## Cricetulus griseus Coro1c (Coronin)

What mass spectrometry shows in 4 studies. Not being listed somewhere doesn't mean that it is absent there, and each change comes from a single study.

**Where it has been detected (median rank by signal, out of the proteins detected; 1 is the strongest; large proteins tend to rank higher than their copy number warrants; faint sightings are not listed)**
  CHO-K1GS cells; #490 of 4700 (1 study)
  CHO-K1 cells; #620 of 4400 (3 studies, 460 to 720)
  CHO cells; #440 of 1100 (1 study)